Title: myosin I (TGGT1_230980), Toxoplasma gondii

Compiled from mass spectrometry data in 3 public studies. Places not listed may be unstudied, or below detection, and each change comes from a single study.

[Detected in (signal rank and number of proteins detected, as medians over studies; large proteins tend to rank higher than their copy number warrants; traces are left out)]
tachyzoites — no. 2600 of 4800 (2 studies, 2100 to 3100)

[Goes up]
Toxoplasma gondii tachyzoites (RH dKU80 background) complemented with TgPRO, grown in human fibroblasts and isolated | 1% oxygen vs 21% oxygen, in parasites with wild-type TgPRO | 1.9x (n=3)
Toxoplasma gondii tachyzoites (RH dKU80 background) complemented with TgPRO, grown in human fibroblasts and isolated | 1% oxygen vs 21% oxygen, in parasites with RNA-binding-deficient TgPRO mutant | 2x (n=3)